== Plasmodium falciparum PF3D7_0527000 DNA replication licensing factor MCM3 ==

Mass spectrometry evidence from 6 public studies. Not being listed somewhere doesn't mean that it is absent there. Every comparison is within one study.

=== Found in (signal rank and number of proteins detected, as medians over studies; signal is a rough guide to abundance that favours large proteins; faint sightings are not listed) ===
stage V gametocytes [#240 of 2300 (1 study)]
asexual blood stage (Plasmodium falciparum with Homo sapiens) [#880 of 5900 (1 study)]
cultured cells (Plasmodium falciparum with Homo sapiens) [#1100 of 2500 (1 study)]
cultured cells [#1400 of 3800 (2 studies, 820 to 2000)]
gametocytes [#2400 of 4300 (1 study)]

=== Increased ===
rapamycin-induced RBX1 knockout vs DMSO, harvested at 44 h — asexual blood-stage Plasmodium falciparum 3D7 RBX1-HA DiCre parasites — 1.9x (n=5)

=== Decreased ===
GID1 knockout vs wild type — Plasmodium falciparum parasites in cultured human red blood cells, whole cell lysate — 3.7x (n=5)
GID2 knockout vs wild type — Plasmodium falciparum parasites in cultured human red blood cells, whole cell lysate — 5.4x (n=5)
DPL deletion vs wild type, day 6 — Plasmodium falciparum IGP2 gametocytes in cultured human red blood cells — 1.5x (n=4)
DPL deletion vs wild type, day 12 — Plasmodium falciparum IGP2 gametocytes in cultured human red blood cells — 3.6x (n=4)

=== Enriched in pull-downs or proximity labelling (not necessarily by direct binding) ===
PfAP2-P-3HA pull-down vs control pull-down — anti-HA immunoprecipitates from Plasmodium falciparum DiCre clone II3 parasites in human erythrocytes at 16 h post-invasion — quantified only in PfAP2-P-3HA IP (n=3)